== PSMC3 (Proteasome 26S subunit, ATPase 3) in Gallus gallus ==

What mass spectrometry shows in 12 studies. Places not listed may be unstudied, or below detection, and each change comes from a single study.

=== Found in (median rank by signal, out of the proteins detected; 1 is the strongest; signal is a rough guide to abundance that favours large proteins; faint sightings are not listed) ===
chondrogenic micromass culture [no. 340 of 5900 (1 study)]
DT40 cells [no. 340 of 5100 (2 studies, 260 to 410)]
midbrain [no. 360 of 5800 (1 study)]
brain [no. 590 of 6300 (1 study)]
skeletal muscle [no. 260 of 1000 (1 study)]
bursa of Fabricius (Gallus gallus with Reticuloendotheliosis virus) [no. 670 of 5600 (1 study)]
liver [no. 600 of 3300 (2 studies, 380 to 820)]
breast muscle [no. 420 of 1300 (1 study)]
embryonic fibroblasts [no. 830 of 2300 (1 study)]

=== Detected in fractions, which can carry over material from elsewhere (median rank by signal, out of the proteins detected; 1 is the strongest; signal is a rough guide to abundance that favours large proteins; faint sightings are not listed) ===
DT40 cells, chromatin [no. 620 of 4200 (1 study)]
pectoralis major muscle, sarcoplasmic reticulum [no. 490 of 1700 (1 study)]

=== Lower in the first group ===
day 6 vs day 1 of chondrogenic culture — chondrogenic micromass cultures from chicken embryonic limb bud chondroprogenitor cells — 1.5x (n=3)

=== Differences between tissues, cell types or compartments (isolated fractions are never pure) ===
migrasomes (trypsin) vs cell body — Gallus gallus embryo cells — 1.3x lower (n=2)